# Homo sapiens OLIG1 (Oligodendrocyte transcription factor 1)

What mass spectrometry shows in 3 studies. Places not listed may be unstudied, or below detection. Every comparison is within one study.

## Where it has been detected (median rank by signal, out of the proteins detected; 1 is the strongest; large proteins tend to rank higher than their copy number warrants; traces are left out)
iPSC-derived dopaminergic neurons [rank 4700 of 8800 (1 study)]
prostate cancer cells [rank 5100 of 9600 (1 study)]

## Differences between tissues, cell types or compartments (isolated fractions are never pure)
CD44-negative GLAST-negative oligodendrocyte-like cells vs CD44-positive GLAST-positive astrocyte-like cells, in sorted cells of the IDH1-mutant astrocytoma-derived line LGG275 after growth factor withdrawal: quantified only in oligodendrocyte-like (n=3)